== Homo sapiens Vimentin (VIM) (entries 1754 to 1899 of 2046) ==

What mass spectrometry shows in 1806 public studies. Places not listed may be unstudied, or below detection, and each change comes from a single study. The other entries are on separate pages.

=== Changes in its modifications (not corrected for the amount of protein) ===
• S339 phosphorylation (P08670): USP7 inhibitor (4 h) vs untreated [human retinal pigment epithelial cells]: 1.6-fold lower (n=2)
• S339 phosphorylation (P08670): 2 µM rosiglitazone vs solvent control [differentiated human SGBS adipocytes at day 12]: 3.9-fold lower (n=4)
• S339 phosphorylation (P08670): differentiated adipocytes (solvent) vs preadipocytes [differentiated human SGBS adipocytes at day 12 vs human SGBS preadipocytes]: 2.1-fold higher (n=4)
• S339 phosphorylation (P08670): 4 days vs 0 min of differentiation [human pluripotent stem cells differentiating into cerebral organoids]: 3.2-fold higher (n=4)
• S339 phosphorylation (P08670): 8 days vs 0 min of differentiation [human pluripotent stem cells differentiating into cerebral organoids]: 7.1-fold higher (n=4)
• S34 phosphorylation (P08670): monkeypox virus infection (12 h) vs mock [human foreskin fibroblast HFF-1 cells]: 2-fold lower (n=5)
• S34 phosphorylation (P08670): monkeypox virus infection (24 h) vs mock [human foreskin fibroblast HFF-1 cells]: 1.7-fold lower (n=5)
• S34 phosphorylation (P08670): vvDD-IL2 vaccinia virus infection vs mock [human PANC-1 pancreatic carcinoma cells]: 1.4-fold higher (n=4)
• S34 phosphorylation (P08670): okadaic acid vs untreated [human retinal pigment epithelial cells]: 2.4-fold higher (n=3)
• S39 phosphorylation (P08670): 10% serum (10 min) vs untreated [human BT-474 cells]: 7.9-fold lower (n=4)
• S39 phosphorylation (P08670): prostaglandin E2 vs untreated [human primary CD8+ T cells]: 2.1-fold higher (n=5)
• S39 phosphorylation (P08670): glucagon vs vehicle [human hepatocellular carcinoma cells, phosphopeptide-enriched]: 3.9-fold higher (n=4)
• S39 phosphorylation (P08670): monkeypox virus infection (12 h) vs mock [human foreskin fibroblast HFF-1 cells]: 3.5-fold higher (n=5)
• S39 phosphorylation (P08670): monkeypox virus infection (24 h) vs mock [human foreskin fibroblast HFF-1 cells]: 2.6-fold higher (n=5)
• S39 phosphorylation (P08670): activation for 6 h vs unstimulated [human Jurkat T cells]: 2.8-fold lower (n=3)
• S39 phosphorylation (P08670): overnight delay vs direct processing, both snap-frozen [mononuclear cells from acute myeloid leukemia patient blood, snap-frozen]: 4.8-fold higher (n=2)
• S39 phosphorylation (P08670): 10% serum (10 min) vs untreated [human MIA PaCa-2 cells]: 1.7-fold higher (n=4)
• S39 phosphorylation (P08670): M2a (M-CSF, then IL-4 and IL-13) vs M1 (GM-CSF, then LPS and IFN-γ) [primary human monocyte-derived macrophages differentiated in vitro from blood CD14+ monocytes]: 3.9-fold lower (n=4)
• S39 phosphorylation (P08670): USP7 inhibitor (2 h) vs untreated [human retinal pigment epithelial cells]: 1.4-fold higher (n=3)
• S39 phosphorylation (P08670): USP7 inhibitor (4 h) vs untreated [human retinal pigment epithelial cells]: 1.7-fold higher (n=2)
• S39 phosphorylation (P08670): okadaic acid vs untreated [human retinal pigment epithelial cells]: 2.5-fold higher (n=3)
• S39 phosphorylation (P08670): LY2874455 (100 nM) vs FGF1 (100 ng/ml) [human RMS559 rhabdomyosarcoma cells (FGFR4 V550L)]: 2.7-fold lower (n=3)
• S39 phosphorylation (P08670): 2 µM rosiglitazone vs solvent control [differentiated human SGBS adipocytes at day 12]: 3.9-fold higher (n=4)
• S39 phosphorylation (P08670): differentiated adipocytes (solvent) vs preadipocytes [differentiated human SGBS adipocytes at day 12 vs human SGBS preadipocytes]: 46-fold lower (n=4)
• S39 phosphorylation (P08670): SCF (8 min) vs untreated [human skin-derived mast cells cultured from skin]: 2.7-fold higher (n=3)
• S39 phosphorylation (P08670): SCF (30 min) vs untreated [human skin-derived mast cells cultured from skin]: 3.7-fold higher (n=3)
• S39 phosphorylation (P08670): SCF (8 min) vs untreated [human skin-derived mast cells cultured from foreskin tissue]: 2.7-fold higher (n=3)
• S39 phosphorylation (P08670): SCF (30 min) vs untreated [human skin-derived mast cells cultured from foreskin tissue]: 3.7-fold higher (n=3)
• S39 phosphorylation (P08670): 4 days vs 0 min of differentiation [human pluripotent stem cells differentiating into cerebral organoids]: 3.9-fold higher (n=4)
• S39 phosphorylation (P08670): 8 days vs 0 min of differentiation [human pluripotent stem cells differentiating into cerebral organoids]: 12-fold higher (n=4)
• S39 phosphorylation (P08670): LB-100 (4 µM, 12 h) vs untreated [human SW-480 colorectal adenocarcinoma cells]: 5.4-fold higher (n=4)
• S409 phosphorylation (P08670): LB-100 (4 µM, 12 h) vs untreated [human SW-480 colorectal adenocarcinoma cells]: 3.8-fold higher (n=4)
• S412 phosphorylation (P08670): 10% serum (10 min) vs untreated [human cardiac myocytes (HCM) in culture]: 1.6-fold lower (n=4)
• S412 phosphorylation (P08670): overnight delay vs direct processing, both snap-frozen [mononuclear cells from acute myeloid leukemia patient blood, snap-frozen]: quantified only in overnight, snap-frozen (n=2)
• S412 phosphorylation (P08670): 18 nM carfilzomib (24 h) vs DMSO [human MM.1S multiple myeloma cells]: 8.6-fold higher (n=3)
• S412 phosphorylation (P08670): okadaic acid vs untreated [human retinal pigment epithelial cells]: 19-fold higher (n=3)
• S419 phosphorylation (P08670): monkeypox virus infection (24 h) vs mock [human foreskin fibroblast HFF-1 cells]: 2.7-fold higher (n=5)
• S419 phosphorylation (P08670): z-VAD-FMK added to carfilzomib vs carfilzomib alone [human MM.1S multiple myeloma cells]: 2.3-fold higher (n=3)
• S419 phosphorylation (P08670): cisplatin for 24 h vs untreated, V5 control cells [human OVCAR5 ovarian cancer cells]: 2.5-fold lower (n=4)
• S419 phosphorylation (P08670): cisplatin for 24 h vs untreated, V5-CT45 cells [human OVCAR5 ovarian cancer cells]: 6.1-fold lower (n=4)
• S419 phosphorylation (P08670): vvDD-IL2 vaccinia virus infection vs mock [human PANC-1 pancreatic carcinoma cells]: 2.2-fold higher (n=4)
• S419 phosphorylation (P08670): USP7 inhibitor (4 h) vs untreated [human retinal pigment epithelial cells]: 1.3-fold lower (n=2)
• S419 phosphorylation (P08670): okadaic acid vs untreated [human retinal pigment epithelial cells]: 6.9-fold higher (n=3)
• S419 phosphorylation (P08670): kinase-dead DYRK1A(K188R)-SFB vs wild-type DYRK1A-SFB overexpression [human RPE-1 retinal pigment epithelial cells]: 1.5-fold lower (n=4)
• S419 phosphorylation (P08670): hypoxia and glucose deprivation vs normoxia and glucose-replete [human T24 bladder cancer cells]: 32-fold higher (n=3)
• S419 phosphorylation (P08670): 10 uM doxorubicin for 60 min vs untreated, control siRNA [nuclear fraction of human U2OS osteosarcoma cells]: 7.9-fold lower (n=2)
• S42 phosphorylation (P08670): cardiac progenitor cell EVs (30 min) vs PBS [human HMEC-1 microvascular endothelial cells]: 3.4-fold lower (n=3)
• S42 phosphorylation (P08670): calcium ionophore-derived EVs (30 min) vs PBS [human HMEC-1 microvascular endothelial cells]: 1.9-fold lower (n=3)
• S42 phosphorylation (P08670): overnight delay vs direct processing, both snap-frozen [mononuclear cells from acute myeloid leukemia patient blood, snap-frozen]: 4.9-fold higher (n=2)
• S42 phosphorylation (P08670): z-VAD-FMK added to carfilzomib vs carfilzomib alone [human MM.1S multiple myeloma cells]: 2.5-fold higher (n=3)
• S42 phosphorylation (P08670): vvDD-IL2 vaccinia virus infection vs mock [human PANC-1 pancreatic carcinoma cells]: 1.5-fold lower (n=4)
• S42 phosphorylation (P08670): USP7 inhibitor (2 h) vs untreated [human retinal pigment epithelial cells]: 1.4-fold higher (n=3)
• S42 phosphorylation (P08670): USP7 inhibitor (4 h) vs untreated [human retinal pigment epithelial cells]: 1.7-fold higher (n=2)
• S42 phosphorylation (P08670): okadaic acid vs untreated [human retinal pigment epithelial cells]: 3.1-fold higher (n=3)
• S42 phosphorylation (P08670): DYRK1B-SFB overexpression (doxycycline, 36 h) vs DYRK1B control line [human RPE1 epithelial cells]: 3.9-fold higher (n=2)
• S42 phosphorylation (P08670): 2 µM rosiglitazone vs solvent control [differentiated human SGBS adipocytes at day 12]: 5.6-fold higher (n=4)
• S42 phosphorylation (P08670): differentiated adipocytes (solvent) vs preadipocytes [differentiated human SGBS adipocytes at day 12 vs human SGBS preadipocytes]: 3.9-fold lower (n=4)
• S42 phosphorylation (P08670): SCF (8 min) vs untreated [human skin-derived mast cells cultured from skin]: 1.9-fold higher (n=3)
• S42 phosphorylation (P08670): SCF (30 min) vs untreated [human skin-derived mast cells cultured from skin]: 2.3-fold higher (n=3)
• S42 phosphorylation (P08670): SCF (8 min) vs untreated [human skin-derived mast cells cultured from foreskin tissue]: 1.9-fold higher (n=3)
• S42 phosphorylation (P08670): SCF (30 min) vs untreated [human skin-derived mast cells cultured from foreskin tissue]: 2.3-fold higher (n=3)
• S42 phosphorylation (P08670): 1 day vs 0 min of differentiation [human pluripotent stem cells differentiating into cerebral organoids]: 1.5-fold higher (n=4)
• S42 phosphorylation (P08670): 4 days vs 0 min of differentiation [human pluripotent stem cells differentiating into cerebral organoids]: 2.3-fold higher (n=4)
• S42 phosphorylation (P08670): 8 days vs 0 min of differentiation [human pluripotent stem cells differentiating into cerebral organoids]: 3.6-fold higher (n=4)
• S42 phosphorylation (P08670): LB-100 (4 µM, 12 h) vs untreated [human SW-480 colorectal adenocarcinoma cells]: 4.5-fold higher (n=4)
• S42 phosphorylation (P08670): ionizing irradiation vs untreated, RNA-Bee lysis [human U2OS osteosarcoma cells]: 3.2-fold lower (n=3)
• S420 phosphorylation (P08670): 18 nM carfilzomib (24 h) vs DMSO [human MM.1S multiple myeloma cells]: 17-fold higher (n=3)
• S420 phosphorylation (P08670): cisplatin for 24 h vs untreated, V5-CT45 cells [human OVCAR5 ovarian cancer cells]: quantified only in CT45 untreated (n=4)
• S420 phosphorylation (P08670): vvDD-IL2 vaccinia virus infection vs mock [human PANC-1 pancreatic carcinoma cells]: 2.1-fold higher (n=4)
• S420 phosphorylation (P08670): okadaic acid vs untreated [human retinal pigment epithelial cells]: 22-fold higher (n=3)
• S420 phosphorylation (P08670): kinase-dead DYRK1A(K188R)-SFB vs wild-type DYRK1A-SFB overexpression [human RPE-1 retinal pigment epithelial cells]: 1.4-fold lower (n=4)
• S420 phosphorylation (P08670): lipid-tethered Siglec-9 glycopolypeptide vs vehicle, both with LPS for 5 min [CMAS knockout THP-1 macrophages stimulated with LPS]: 2.8-fold higher (n=3)
• S430 phosphorylation (P08670): CT45 siRNA vs control siRNA, untreated [human 59M ovarian cancer cells]: 2.1-fold lower (n=4)
• S430 phosphorylation (P08670): CT45 siRNA vs control siRNA, carboplatin [human 59M ovarian cancer cells]: 1.9-fold lower (n=4)
• S430 phosphorylation (P08670): prostaglandin E2 vs untreated [human primary CD8+ T cells]: 1.9-fold lower (n=5)
• S430 phosphorylation (P08670): monkeypox virus infection (24 h) vs mock [human foreskin fibroblast HFF-1 cells]: 2-fold higher (n=5)
• S430 phosphorylation (P08670): cardiac progenitor cell EVs (30 min) vs PBS [human HMEC-1 microvascular endothelial cells]: 1.7-fold lower (n=3)
• S430 phosphorylation (P08670): calcium ionophore-derived EVs (30 min) vs PBS [human HMEC-1 microvascular endothelial cells]: 1.6-fold lower (n=3)
• S430 phosphorylation (P08670): activation for 6 h vs unstimulated [human Jurkat T cells]: 1.6-fold lower (n=3)
• S430 phosphorylation (P08670): overnight delay vs direct processing, both snap-frozen [mononuclear cells from acute myeloid leukemia patient blood, snap-frozen]: 4-fold higher (n=2)
• S430 phosphorylation (P08670): PPP1R9B knockout vs parental cells [human MDA-MB-231 breast cancer cells]: 3.4-fold lower (n=3)
• S430 phosphorylation (P08670): 18 nM carfilzomib (24 h) vs DMSO [human MM.1S multiple myeloma cells]: 7.9-fold higher (n=3)
• S430 phosphorylation (P08670): z-VAD-FMK added to carfilzomib vs carfilzomib alone [human MM.1S multiple myeloma cells]: 2.3-fold higher (n=3)
• S430 phosphorylation (P08670): cisplatin for 24 h vs untreated, V5 control cells [human OVCAR5 ovarian cancer cells]: 2.2-fold lower (n=4)
• S430 phosphorylation (P08670): cisplatin for 24 h vs untreated, V5-CT45 cells [human OVCAR5 ovarian cancer cells]: 2.9-fold lower (n=4)
• S430 phosphorylation (P08670): vvDD-IL2 vaccinia virus infection vs mock [human PANC-1 pancreatic carcinoma cells]: 1.6-fold higher (n=4)
• S430 phosphorylation (P08670): okadaic acid vs untreated [human retinal pigment epithelial cells]: 8.9-fold higher (n=3)
• S430 phosphorylation (P08670): differentiated adipocytes (solvent) vs preadipocytes [differentiated human SGBS adipocytes at day 12 vs human SGBS preadipocytes]: 2.3-fold higher (n=4)
• S430 phosphorylation (P08670): SCF (8 min) vs untreated [human skin-derived mast cells cultured from skin]: 1.7-fold lower (n=3)
• S430 phosphorylation (P08670): SCF (30 min) vs untreated [human skin-derived mast cells cultured from skin]: 2.3-fold lower (n=3)
• S430 phosphorylation (P08670): SCF (8 min) vs untreated [human skin-derived mast cells cultured from foreskin tissue]: 1.7-fold lower (n=3)
• S430 phosphorylation (P08670): SCF (30 min) vs untreated [human skin-derived mast cells cultured from foreskin tissue]: 2.3-fold lower (n=3)
• S430 phosphorylation (P08670): 1 day vs 0 min of differentiation [human pluripotent stem cells differentiating into cerebral organoids]: 1.4-fold higher (n=4)
• S430 phosphorylation (P08670): 4 days vs 0 min of differentiation [human pluripotent stem cells differentiating into cerebral organoids]: 2.8-fold higher (n=4)
• S430 phosphorylation (P08670): 8 days vs 0 min of differentiation [human pluripotent stem cells differentiating into cerebral organoids]: 4.3-fold higher (n=4)
• S430 phosphorylation (P08670): LB-100 (4 µM, 12 h) vs untreated [human SW-480 colorectal adenocarcinoma cells]: 2.3-fold higher (n=4)
• S430 phosphorylation (P08670): lipid-tethered Siglec-9 glycopolypeptide vs vehicle, both with LPS for 5 min [CMAS knockout THP-1 macrophages stimulated with LPS]: 1.7-fold higher (n=3)
• S430 phosphorylation (P08670): 10 µM L41 (72 h) vs untreated [human U251 glioblastoma cells]: 1.6-fold higher (n=4)
• S430 phosphorylation (P08670): TNF (15 min) vs untreated [human U937 cells (control clones)]: 4.3-fold higher (n=7)
• S438 phosphorylation (P08670): 10% serum (10 min) vs untreated [human ML-1 cells]: 1.6-fold lower (n=4)
• S438 phosphorylation (P08670): vvDD-IL2 vaccinia virus infection vs mock [human PANC-1 pancreatic carcinoma cells]: 2-fold higher (n=4)
• S438 phosphorylation (P08670): okadaic acid vs untreated [human retinal pigment epithelial cells]: 1.9-fold higher (n=3)
• S438 phosphorylation (P08670): DYRK1B-SFB overexpression (doxycycline, 36 h) vs DYRK1B control line [human RPE1 epithelial cells]: 1.4-fold lower (n=2)
• S438 phosphorylation (P08670): 2 µM rosiglitazone vs solvent control [differentiated human SGBS adipocytes at day 12]: 2.1-fold lower (n=4)
• S438 phosphorylation (P08670): SCF (8 min) vs untreated [human skin-derived mast cells cultured from skin]: 3.6-fold lower (n=3)
• S438 phosphorylation (P08670): SCF (8 min) vs untreated [human skin-derived mast cells cultured from foreskin tissue]: 3.6-fold lower (n=3)
• S438 phosphorylation (P08670): hypoxia and glucose deprivation vs normoxia and glucose-replete [human T24 bladder cancer cells]: 2.6-fold higher (n=3)
• S459 phosphorylation (P08670): hypoxia and glucose deprivation vs normoxia and glucose-replete [human 5637 bladder cancer cells]: 3.2-fold lower (n=3)
• S459 phosphorylation (P08670): activation for 6 h vs unstimulated [human Jurkat T cells]: 1.6-fold higher (n=3)
• S459 phosphorylation (P08670): activation for 18 h vs unstimulated [human Jurkat T cells]: 1.6-fold higher (n=3)
• S459 phosphorylation (P08670): overnight delay vs direct processing, both snap-frozen [mononuclear cells from acute myeloid leukemia patient blood, snap-frozen]: 2.6-fold higher (n=2)
• S459 phosphorylation (P08670): PIM3 overexpression vs control [human liver cancer cells]: 2.4-fold higher (n=3)
• S459 phosphorylation (P08670): M2a (M-CSF, then IL-4 and IL-13) vs M1 (GM-CSF, then LPS and IFN-γ) [primary human monocyte-derived macrophages differentiated in vitro from blood CD14+ monocytes]: 3.6-fold lower (n=4)
• S459 phosphorylation (P08670): okadaic acid vs untreated [human retinal pigment epithelial cells]: 2.5-fold higher (n=3)
• S459 phosphorylation (P08670): DYRK1A(WT)-SFB overexpression vs parental [human RPE-1 retinal pigment epithelial cells]: 1.5-fold lower (n=4)
• S459 phosphorylation (P08670): kinase-dead DYRK1A(K188R)-SFB vs wild-type DYRK1A-SFB overexpression [human RPE-1 retinal pigment epithelial cells]: 1.7-fold higher (n=4)
• S459 phosphorylation (P08670): 1 day vs 0 min of differentiation [human pluripotent stem cells differentiating into cerebral organoids]: 1.5-fold higher (n=4)
• S459 phosphorylation (P08670): 4 days vs 0 min of differentiation [human pluripotent stem cells differentiating into cerebral organoids]: 3.3-fold higher (n=4)
• S459 phosphorylation (P08670): 8 days vs 0 min of differentiation [human pluripotent stem cells differentiating into cerebral organoids]: 4.7-fold higher (n=4)
• S459 phosphorylation (P08670): ionizing irradiation vs untreated, urea lysis [human U2OS osteosarcoma cells]: 2.9-fold lower (n=3)
• S459 phosphorylation (P08670): ionizing irradiation vs untreated, RNA-Bee lysis [human U2OS osteosarcoma cells]: 2.9-fold lower (n=3)
• S459 phosphorylation (P08670): ETC-159 (56 h) vs vehicle [orthotopic xenograft tumours of human HPAF-II pancreatic cancer cells in NSG mice]: 2-fold lower (n=5)
• S47 phosphorylation (P08670): 10% serum (10 min) vs untreated [human cardiac myocytes (HCM) in culture]: 10000-fold higher (n=4)
• S47 phosphorylation (P08670): overnight delay vs direct processing, both snap-frozen [mononuclear cells from acute myeloid leukemia patient blood, snap-frozen]: 74-fold higher (n=2)
• S47 phosphorylation (P08670): 10% serum (10 min) vs untreated [human MIA PaCa-2 cells]: 1.5-fold higher (n=4)
• S47 phosphorylation (P08670): okadaic acid vs untreated [human retinal pigment epithelial cells]: 5.9-fold higher (n=3)
• S47 phosphorylation (P08670): DYRK1B-SFB overexpression (doxycycline, 36 h) vs DYRK1B control line [human RPE1 epithelial cells]: 1.4-fold lower (n=2)
• S47 phosphorylation (P08670): kinase-dead DYRK1A(K188R)-SFB vs wild-type DYRK1A-SFB overexpression [human RPE-1 retinal pigment epithelial cells]: 1.4-fold higher (n=4)
• S47 phosphorylation (P08670): SCF (8 min) vs untreated [human skin-derived mast cells cultured from skin]: 1.8-fold higher (n=3)
• S47 phosphorylation (P08670): hypoxia and glucose deprivation vs normoxia and glucose-replete [human T24 bladder cancer cells]: 2.8-fold higher (n=3)
• S47 phosphorylation (P08670): trametinib (1 µM, 2 h) vs DMSO [human WM239a melanoma cells stably expressing BRAF V600E]: 3.2-fold lower (n=4)
• S49 phosphorylation (P08670): vvDD-IL2 vaccinia virus infection vs mock [human PANC-1 pancreatic carcinoma cells]: 2.2-fold higher (n=4)
• S49 phosphorylation (P08670): USP7 inhibitor (2 h) vs untreated [human retinal pigment epithelial cells]: 1.4-fold higher (n=3)
• S49 phosphorylation (P08670): USP7 inhibitor (4 h) vs untreated [human retinal pigment epithelial cells]: 1.3-fold higher (n=2)
• S49 phosphorylation (P08670): okadaic acid vs untreated [human retinal pigment epithelial cells]: 4.5-fold higher (n=3)
• S49 phosphorylation (P08670): DYRK1B-SFB overexpression (doxycycline, 36 h) vs DYRK1B control line [human RPE1 epithelial cells]: 3-fold higher (n=2)
• S5 phosphorylation (P08670): 10% serum (10 min) vs untreated [human cardiac myocytes (HCM) in culture]: 9.8-fold lower (n=4)
• S5 phosphorylation (P08670): okadaic acid vs untreated [human retinal pigment epithelial cells]: 2.3-fold higher (n=3)
• S5 phosphorylation (P08670): DYRK1B-SFB overexpression (doxycycline, 36 h) vs DYRK1B control line [human RPE1 epithelial cells]: 1.9-fold higher (n=2)
• S5 phosphorylation (P08670): 2 µM rosiglitazone vs solvent control [differentiated human SGBS adipocytes at day 12]: 2.7-fold higher (n=4)
• S5 phosphorylation (P08670): differentiated adipocytes (solvent) vs preadipocytes [differentiated human SGBS adipocytes at day 12 vs human SGBS preadipocytes]: 52-fold lower (n=4)
• S5 phosphorylation (P08670): 8 days vs 0 min of differentiation [human pluripotent stem cells differentiating into cerebral organoids]: 3.2-fold higher (n=4)
• S51 phosphorylation (P08670): CT45 siRNA vs control siRNA, untreated [human 59M ovarian cancer cells]: 2-fold higher (n=4)
• S51 phosphorylation (P08670): CT45 siRNA vs control siRNA, carboplatin [human 59M ovarian cancer cells]: 1.7-fold higher (n=4)
• S51 phosphorylation (P08670): overnight delay vs direct processing, both snap-frozen [mononuclear cells from acute myeloid leukemia patient blood, snap-frozen]: 9.6-fold higher (n=2)
• S51 phosphorylation (P08670): okadaic acid vs untreated [human retinal pigment epithelial cells]: 3.2-fold higher (n=3)